C7H11orf54, Chromosome 7 C11orf54 homolog in Equus caballus

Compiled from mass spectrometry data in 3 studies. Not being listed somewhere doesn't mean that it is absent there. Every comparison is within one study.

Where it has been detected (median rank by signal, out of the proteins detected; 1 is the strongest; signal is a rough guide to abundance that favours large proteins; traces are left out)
articular cartilage — #970 of 3000 (1 study)
myofibroblasts — #1200 of 3200 (1 study)
superficial digital flexor tendon — #1900 of 4600 (1 study)
common digital extensor tendon — #1800 of 3800 (1 study)
deep digital flexor tendon — #2300 of 3900 (1 study)

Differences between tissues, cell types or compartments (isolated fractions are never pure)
deep digital flexor tendon vs common digital extensor tendon [Equus caballus]: 1.5× lower (n=19)